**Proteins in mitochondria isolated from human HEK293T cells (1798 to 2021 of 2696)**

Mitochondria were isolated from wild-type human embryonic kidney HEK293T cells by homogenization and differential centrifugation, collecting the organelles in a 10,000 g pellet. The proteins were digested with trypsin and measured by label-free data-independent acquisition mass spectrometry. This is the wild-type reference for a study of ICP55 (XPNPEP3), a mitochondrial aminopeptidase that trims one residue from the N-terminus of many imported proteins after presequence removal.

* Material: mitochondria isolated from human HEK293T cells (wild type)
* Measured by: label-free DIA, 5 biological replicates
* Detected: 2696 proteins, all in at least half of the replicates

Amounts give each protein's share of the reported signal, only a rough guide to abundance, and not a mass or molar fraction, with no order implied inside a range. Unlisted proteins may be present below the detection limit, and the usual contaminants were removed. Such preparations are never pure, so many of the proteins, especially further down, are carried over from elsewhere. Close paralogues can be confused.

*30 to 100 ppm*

| symbol | name | annotated in |
| --- | --- | --- |
| AARS1 | Alanine--tRNA ligase, cytoplasmic | cytoplasm and nucleus |
| ABCC1 | Multidrug resistance-associated protein 1 | cell membrane and basolateral cell membrane |
| ABHD12 | Lysophosphatidylserine lipase ABHD12 | endoplasmic reticulum |
| ACBD3 | Golgi resident protein GCP60 | Golgi and mitochondrion |
| ACBD5 | Acyl-CoA-binding domain-containing protein 5 | peroxisome |
| ACOX3 | Peroxisomal acyl-coenzyme A oxidase 3 | peroxisome |
| ACTR1A | Alpha-centractin | cytoplasm and cytoskeleton |
| ADAM10 | Disintegrin and metalloproteinase domain-containing protein 10 | cell membrane and Golgi |
| AGPAT4 | 1-acyl-sn-glycerol-3-phosphate acyltransferase delta | endoplasmic reticulum |
| AHCY | Adenosylhomocysteinase | cytoplasm and melanosome |
| AIMP2 | Aminoacyl tRNA synthase complex-interacting multifunctional protein 2 | cytoplasm and cytosol |
| ALG1 | Chitobiosyldiphosphodolichol beta-mannosyltransferase | endoplasmic reticulum |
| ALG2 | Alpha-1,3/1,6-mannosyltransferase ALG2 | endoplasmic reticulum |
| ALG6 | Dolichyl pyrophosphate Man9GlcNAc2 alpha-1,3-glucosyltransferase | endoplasmic reticulum |
| ALKBH1 | Nucleic acid dioxygenase ALKBH1 | nucleus and mitochondrion |
| ALKBH7 | Alpha-ketoglutarate-dependent dioxygenase alkB homolog 7, mitochondrial | mitochondrion |
| AMOT | Angiomotin | cell junction and tight junction |
| ANO10 | Anoctamin-10 | cell membrane |
| AP1B1 | AP-1 complex subunit beta-1 | Golgi and cytoplasmic vesicle |
| AP2A1 | AP-2 complex subunit alpha-1 | cell membrane and membrane |
| ARF4 | ADP-ribosylation factor 4 | Golgi and membrane |
| ARL1 | ADP-ribosylation factor-like protein 1 | Golgi and membrane |
| ASNS | Asparagine synthetase [glutamine-hydrolyzing] |  |
| ATP1A4 | Sodium/potassium-transporting ATPase subunit alpha-4 | cell membrane |
| ATP2C1 | Calcium-transporting ATPase type 2C member 1 | Golgi |
| ATP6AP2 | Renin receptor | endoplasmic reticulum and lysosome |
| ATP6V1A | V-type proton ATPase catalytic subunit A | cytoplasm and cytosol |
| ATP6V1G1 | V-type proton ATPase subunit G 1 | apical cell membrane |
| B3GLCT | Beta-1,3-glucosyltransferase | endoplasmic reticulum |
| B4GALT1 | Beta-1,4-galactosyltransferase 1 | Golgi and cell membrane |
| BCLAF1 | Bcl-2-associated transcription factor 1 | cytoplasm and nucleus |
| BID | BH3-interacting domain death agonist | cytoplasm and mitochondrion |
| BMS1 | Ribosome biogenesis protein BMS1 homolog | nucleus and nucleolus |
| BPNT2 | Golgi-resident adenosine 3',5'-bisphosphate 3'-phosphatase | Golgi |
| BTF3 | Transcription factor BTF3 | cytoplasm and nucleus |
| BTN2A1 | Butyrophilin subfamily 2 member A1 | membrane |
| BUD31 | Protein BUD31 homolog | nucleus |
| CCDC167 | Coiled-coil domain-containing protein 167 | membrane |
| CCT5 | T-complex protein 1 subunit epsilon | cytoplasm and cytoskeleton |
| CCT7 | T-complex protein 1 subunit eta | cytoplasm |
| CDC42EP1 | Cdc42 effector protein 1 | endomembrane system and cytoplasm |
| CDK1 | Cyclin-dependent kinase 1 | nucleus and cytoplasm |
| CENPV | Centromere protein V | chromosome and centromere |
| CEP131 | Centrosomal protein of 131 kDa | cytoplasm and cytoskeleton |
| CEP135 | Centrosomal protein of 135 kDa | cytoplasm and cytoskeleton |
| CEP250 | Centrosome-associated protein CEP250 | cytoplasm and perinuclear region |
| CERS1 | Ceramide synthase 1 | endoplasmic reticulum |
| CFAP20 | Cilia- and flagella-associated protein 20 | nucleus and cytoplasm |
| CIRBP | Cold-inducible RNA-binding protein | nucleus and nucleoplasm |
| CKM | Creatine kinase M-type | cytoplasm |
| CNNM3 | Metal transporter CNNM3 | cell membrane |
| CNPY3 | Protein canopy homolog 3 | endoplasmic reticulum |
| COPB1 | Coatomer subunit beta | cytoplasm and Golgi |
| CPSF7 | Cleavage and polyadenylation specificity factor subunit 7 | nucleus and cytoplasm |
| CSNK1A1 | Casein kinase I isoform alpha | cytoplasm and cytoskeleton |
| CSNK1E | Casein kinase I isoform epsilon | cytoplasm and nucleus |
| CSNK2A1 | Casein kinase II subunit alpha | nucleus |
| CTNNA1 | Catenin alpha-1 | cytoplasm and cytoskeleton |
| CYP20A1 | Cytochrome P450 20A1 | membrane |
| DBI | Acyl-CoA-binding protein | endoplasmic reticulum and Golgi |
| DDX27 | Probable ATP-dependent RNA helicase DDX27 | nucleus and nucleolus |
| DDX50 | ATP-dependent RNA helicase DDX50 | nucleus and nucleolus |
| DNAJC1 | DnaJ homolog subfamily C member 1 | endoplasmic reticulum and nucleus |
| DNAJC9 | DnaJ homolog subfamily C member 9 | nucleus and cytoplasm |
| DNTTIP2 | Deoxynucleotidyltransferase terminal-interacting protein 2 | nucleus and nucleolus |
| DOCK7 | Dedicator of cytokinesis protein 7 | cell projection and axon |
| DYNC1H1 | Cytoplasmic dynein 1 heavy chain 1 | cytoplasm and cytoskeleton |
| EBNA1BP2 | Probable rRNA-processing protein EBP2 | nucleus and nucleolus |
| EEF1D | Elongation factor 1-delta | nucleus |
| EHHADH | Peroxisomal bifunctional enzyme | peroxisome |
| EIF2S2 | Eukaryotic translation initiation factor 2 subunit 2 | cytoplasm and cytosol |
| EIF3C | Eukaryotic translation initiation factor 3 subunit C | cytoplasm |
| ERGIC2 | Endoplasmic reticulum-Golgi intermediate compartment protein 2 | endoplasmic reticulum and Golgi |
| ERI1 | 3'-5' exoribonuclease 1 | cytoplasm and nucleus |
| ERLEC1 | Endoplasmic reticulum lectin 1 | endoplasmic reticulum |
| ERMP1 | Endoplasmic reticulum metallopeptidase 1 | endoplasmic reticulum |
| ERO1B | ERO1-like protein beta | endoplasmic reticulum |
| ESD | S-formylglutathione hydrolase | cytoplasm and cytoplasmic vesicle |
| EWSR1 | RNA-binding protein EWS | nucleus and cytoplasm |
| FAHD2B | Oxaloacetate tautomerase FAHD2B, mitochondrial | mitochondrion |
| FAM20B | Glycosaminoglycan xylosylkinase | Golgi |
| FAM210B | Protein FAM210B, mitochondrial | mitochondrion |
| FLNA | Filamin-A | cytoplasm and cell cortex |
| FUBP1 | Far upstream element-binding protein 1 | nucleus |
| FUBP3 | Far upstream element-binding protein 3 | nucleus |
| G3BP1 | Ras GTPase-activating protein-binding protein 1 | cytoplasm and cytosol |
| G6PD | Glucose-6-phosphate 1-dehydrogenase | cytoplasm and cytosol |
| GALNT1 | Polypeptide N-acetylgalactosaminyltransferase 1 | Golgi and secreted |
| GLIPR2 | Golgi-associated plant pathogenesis-related protein 1 | Golgi |
| GLO1 | Lactoylglutathione lyase |  |
| GNA11 | Guanine nucleotide-binding protein subunit alpha-11 | cell membrane and cytoplasm |
| GNAQ | Guanine nucleotide-binding protein G(q) subunit alpha | cell membrane and Golgi |
| GNL3 | Guanine nucleotide-binding protein-like 3 | nucleus and nucleolus |
| GNS | N-acetylglucosamine-6-sulfatase | lysosome |
| GOLIM4 | Golgi integral membrane protein 4 | Golgi and endosome membrane |
| GOLM1 | Golgi membrane protein 1 | Golgi |
| GPD1L | Glycerol-3-phosphate dehydrogenase 1-like protein | cytoplasm |
| GRWD1 | Glutamate-rich WD repeat-containing protein 1 | nucleus and nucleolus |
| HBS1L | HBS1-like protein | cytoplasm |
| HLA-A | HLA class I histocompatibility antigen, A alpha chain | cell membrane and endoplasmic reticulum |
| HLTF | Helicase-like transcription factor | cytoplasm and nucleus |
| HMGA1 | High mobility group protein HMG-I/HMG-Y | nucleus and chromosome |
| HPRT1 | Hypoxanthine-guanine phosphoribosyltransferase | cytoplasm |
| HS2ST1 | Heparan sulfate 2-O-sulfotransferase 1 | Golgi |
| HTD2 | Hydroxyacyl-thioester dehydratase type 2, mitochondrial | mitochondrion |
| IGF2BP3 | Insulin-like growth factor 2 mRNA-binding protein 3 | nucleus and cytoplasm |
| IMMP2L | Mitochondrial inner membrane protease subunit 2 | mitochondrion |
| IMP3 | U3 small nucleolar ribonucleoprotein protein IMP3 | nucleus and nucleolus |
| ITPRID2 | Protein ITPRID2 | cytoplasm |
| JPH1 | Junctophilin-1 | cell membrane and endoplasmic reticulum |
| KDSR | 3-ketodihydrosphingosine reductase | endoplasmic reticulum |
| KIF2C | Kinesin-like protein KIF2C | cytoplasm and cytoskeleton |
| LAMB2 | Laminin subunit beta-2 | secreted and extracellular space |
| LAMC1 | Laminin subunit gamma-1 | secreted and extracellular space |
| LAMTOR1 | Ragulator complex protein LAMTOR1 | lysosome and late endosome membrane |
| LAMTOR3 | Ragulator complex protein LAMTOR3 | late endosome membrane |
| LMBR1 | Limb region 1 protein homolog | membrane |
| LONP2 | Lon protease homolog 2, peroxisomal | peroxisome |
| LRCH4 | Leucine-rich repeat and calponin homology domain-containing protein 4 | cell membrane |
| LUC7L3 | Luc7-like protein 3 | nucleus |
| MAGED2 | Melanoma-associated antigen D2 |  |
| MAN1A2 | Mannosyl-oligosaccharide 1,2-alpha-mannosidase IB | Golgi |
| MAN1B1 | Endoplasmic reticulum mannosyl-oligosaccharide 1,2-alpha-mannosidase | endoplasmic reticulum |
| MCUB | Calcium uniporter regulatory subunit MCUb, mitochondrial | mitochondrion |
| MLLT11 | Protein AF1q | nucleus and cytoplasm |
| MMP24OS | Protein MMP24OS |  |
| MOB4 | MOB-like protein phocein | cytoplasm and perinuclear region |
| MPV17L2 | Mpv17-like protein 2 | membrane and mitochondrion |
| MRTO4 | mRNA turnover protein 4 homolog | nucleus and nucleolus |
| MTFMT | Methionyl-tRNA formyltransferase, mitochondrial | mitochondrion |
| MTFR1 | Mitochondrial fission regulator 1 | mitochondrion |
| MTFR1L | Mitochondrial fission regulator 1-like | mitochondrion |
| MTPN | Myotrophin | cytoplasm and nucleus |
| MYBBP1A | Myb-binding protein 1A | cytoplasm and nucleus |
| MYG1 | MYG1 exonuclease | nucleus and nucleoplasm |
| MYO1D | Unconventional myosin-Id | cytoplasm and perikaryon |
| NAP1L1 | Nucleosome assembly protein 1-like 1 | nucleus and melanosome |
| NCEH1 | Neutral cholesterol ester hydrolase 1 | cell membrane and microsome |
| NEDD8 | Ubiquitin-like protein NEDD8 | nucleus |
| NEFM | Neurofilament medium polypeptide | cytoplasm and cytoskeleton |
| NFYA | Nuclear transcription factor Y subunit alpha | nucleus |
| NGDN | Neuroguidin | nucleus and nucleolus |
| NIT2 | Omega-amidase NIT2 | cytoplasm |
| NMT1 | Glycylpeptide N-tetradecanoyltransferase 1 | cytoplasm and cytosol |
| NOP16 | Nucleolar protein 16 | nucleus and nucleolus |
| NSUN3 | tRNA (cytosine(34)-C(5))-methyltransferase, mitochondrial | mitochondrion |
| NT5C | 5'(3')-deoxyribonucleotidase, cytosolic type | cytoplasm |
| NTHL1 | Endonuclease III-like protein 1 | nucleus and mitochondrion |
| NUP214 | Nuclear pore complex protein Nup214 | nucleus and nuclear pore complex |
| NUP43 | Nucleoporin Nup43 | chromosome and centromere |
| NUP54 | Nucleoporin p54 | nucleus and nuclear pore complex |
| ORMDL1 | ORM1-like protein 1 | endoplasmic reticulum |
| PABPC1L | Polyadenylate-binding protein 1-like | cytoplasm |
| PDCD5 | Programmed cell death protein 5 |  |
| PECR | Peroxisomal trans-2-enoyl-CoA reductase | peroxisome |
| PIBF1 | Progesterone-induced-blocking factor 1 | cytoplasm and cytoskeleton |
| PLD3 | 5'-3' exonuclease PLD3 | endoplasmic reticulum and lysosome |
| PNPLA6 | Patatin-like phospholipase domain-containing protein 6 | endoplasmic reticulum |
| PPIC | Peptidyl-prolyl cis-trans isomerase C | cytoplasm |
| PPIL4 | Peptidyl-prolyl cis-trans isomerase-like 4 | nucleus |
| PPP1CA | Serine/threonine-protein phosphatase PP1-alpha catalytic subunit | cytoplasm and nucleus |
| PRKAR1A | cAMP-dependent protein kinase type I-alpha regulatory subunit | cell membrane |
| PRPF40A | Pre-mRNA-processing factor 40 homolog A | nucleus |
| PTCD2 | Pentatricopeptide repeat-containing protein 2, mitochondrial | mitochondrion |
| PTDSS2 | Phosphatidylserine synthase 2 | endoplasmic reticulum |
| PTPN13 | Tyrosine-protein phosphatase non-receptor type 13 | cytoplasm and cytoskeleton |
| PUF60 | Poly(U)-binding-splicing factor PUF60 | nucleus |
| PVR | Poliovirus receptor | cell membrane and secreted |
| RAE1 | mRNA export factor RAE1 | cytoplasm and nucleus |
| RALY | RNA-binding protein Raly | nucleus |
| RBFA | Putative ribosome-binding factor A, mitochondrial | mitochondrion |
| RBM17 | Splicing factor 45 | nucleus |
| RBM23 | Probable RNA-binding protein 23 | nucleus |
| RBM28 | RNA-binding protein 28 | nucleus and nucleolus |
| RBM34 | RNA-binding protein 34 | nucleus and nucleolus |
| RCC2 | Protein RCC2 | nucleus and nucleolus |
| RDH10 | Retinol dehydrogenase 10 | microsome membrane and endoplasmic reticulum |
| RMDN2 | Regulator of microtubule dynamics protein 2 | membrane and cytoplasm |
| RPA1 | Replication protein A 70 kDa DNA-binding subunit | nucleus and pml body |
| RPF2 | Ribosome production factor 2 homolog | nucleus and nucleolus |
| RRAS2 | Ras-related protein R-Ras2 | cell membrane and Golgi |
| RUVBL1 | RuvB-like 1 | nucleus and nucleoplasm |
| SART1 | U4/U6.U5 tri-snRNP-associated protein 1 | nucleus |
| SCFD2 | Sec1 family domain-containing protein 2 |  |
| SEL1L | Protein sel-1 homolog 1 | endoplasmic reticulum |
| SELENOT | Thioredoxin reductase-like selenoprotein T | endoplasmic reticulum |
| SF1 | Splicing factor 1 | nucleus |
| SF3A1 | Splicing factor 3A subunit 1 | nucleus |
| SF3B6 | Splicing factor 3B subunit 6 | nucleus |
| SFT2D3 | Vesicle transport protein SFT2C | membrane |
| SFXN5 | Sideroflexin-5 | mitochondrion |
| SLC29A1 | Equilibrative nucleoside transporter 1 | basolateral cell membrane and apical cell membrane |
| SLC30A7 | Zinc transporter 7 | Golgi and cytoplasmic vesicle |
| SLC35E1 | Solute carrier family 35 member E1 | membrane |
| SLC39A14 | Metal cation symporter ZIP14 | cell membrane and apical cell membrane |
| SMC1A | Structural maintenance of chromosomes protein 1A | nucleus and chromosome |
| SNAP23 | Synaptosomal-associated protein 23 | cell membrane and synapse |
| SNRPB2 | U2 small nuclear ribonucleoprotein B'' | nucleus |
| SNRPD1 | Small nuclear ribonucleoprotein Sm D1 | cytoplasm and cytosol |
| SON | Protein SON | nucleus |
| SSB | Lupus La protein | nucleus |
| STX18 | Syntaxin-18 | endoplasmic reticulum and Golgi |
| STX4 | Syntaxin-4 | cell membrane and cell projection |
| STXBP3 | Syntaxin-binding protein 3 | cytoplasm and cytosol |
| TATDN1 | Deoxyribonuclease TATDN1 | nucleus |
| TCERG1 | Transcription elongation regulator 1 | nucleus |
| THG1L | Probable tRNA(His) guanylyltransferase | cytoplasm and mitochondrion |
| TKT | Transketolase |  |
| TMEM242 | Transmembrane protein 242 | mitochondrion |
| TMEM30A | Cell cycle control protein 50A | membrane and cell membrane |
| TMOD3 | Tropomodulin-3 | cytoplasm and cytoskeleton |
| TPD52L2 | Tumor protein D54 |  |
| TPM3 | Tropomyosin alpha-3 chain | cytoplasm and cytoskeleton |
| TSR3 | 18S rRNA aminocarboxypropyltransferase | cytoplasm |
| UPF1 | Regulator of nonsense transcripts 1 | cytoplasm and p-body |
| UQCC3 | Ubiquinol-cytochrome-c reductase complex assembly factor 3 | mitochondrion |
| USO1 | General vesicular transport factor p115 | cytoplasm and cytosol |
| USP33 | Ubiquitin carboxyl-terminal hydrolase 33 | cytoplasm and perinuclear region |
| VMA22 | Vacuolar ATPase assembly protein VMA22 | endosome and lysosome |
| VRK2 | Serine/threonine-protein kinase VRK2 | cytoplasm and endoplasmic reticulum |
| VTI1A | Vesicle transport through interaction with t-SNAREs homolog 1A | cytoplasmic vesicle and Golgi |
| YIF1A | Protein YIF1A | endoplasmic reticulum and Golgi |
| YIF1B | Protein YIF1B | endoplasmic reticulum and Golgi |
| YWHAB | 14-3-3 protein beta/alpha | cytoplasm and melanosome |